RHTO_04071 NAD-dependent epimerase/dehydratase in Rhodotorula toruloides

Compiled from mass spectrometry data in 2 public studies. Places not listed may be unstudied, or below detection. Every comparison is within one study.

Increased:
• Rhodotorula toruloides CBS 14 cells grown in batch bioreactor cultures under nitrogen limitation; xylose vs glucose as sole carbon source: 2.1× (n=3)
• Rhodotorula toruloides cells grown on xylose in batch bioreactors; adapted strain with 20 mmol/L H2O2 (171 h) vs parental strain without H2O2 (168 h), both in late stationary phase: 2.5× (n=3)

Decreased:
• Rhodotorula toruloides cells grown on xylose in batch bioreactors; 120 h stationary phase vs 48 h exponential phase: 1.9× (n=3)
• Rhodotorula toruloides cells grown on xylose in batch bioreactors; 168 h late stationary phase vs 48 h exponential phase: 2.8× (n=3)